# chd-3 Chromodomain-helicase-DNA-binding protein 3 homolog, Caenorhabditis elegans

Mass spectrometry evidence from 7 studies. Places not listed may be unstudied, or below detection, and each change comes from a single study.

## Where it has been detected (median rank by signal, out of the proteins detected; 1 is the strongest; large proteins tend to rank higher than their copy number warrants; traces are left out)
young adult [no. 3300 of 5200 (2 studies, 2800 to 3700)]
whole animal [no. 3700 of 6000 (1 study)]
L4 larva [no. 4000 of 6000 (1 study)]

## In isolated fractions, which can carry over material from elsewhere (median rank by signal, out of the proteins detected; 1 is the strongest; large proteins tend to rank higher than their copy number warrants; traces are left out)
whole animal, insoluble fraction [no. 1100 of 3900 (1 study)]

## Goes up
whole Caenorhabditis elegans worms; ufd-3 mutant vs wild type: 2.5x (n=3)
whole adult Caenorhabditis elegans worms fed E. coli HT115; adult day 12 vs adult day 2, both control RNAi: 3.6x (n=5)

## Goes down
soluble fraction of lysate from non-synchronized hsp-17 deletion Caenorhabditis elegans heated at 37 °C; added Hsp17 vs no added chaperone: 1.6x (n=4)
soluble fraction of lysate from non-synchronized hsp-17 deletion Caenorhabditis elegans heated at 37 °C; added Sip1 vs no added chaperone: 1.6x (n=4)

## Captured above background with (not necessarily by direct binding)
streptavidin pull-downs from Caenorhabditis elegans worms; UFD-3 TurboID pull-down vs no TurboID control: 19x (n=3)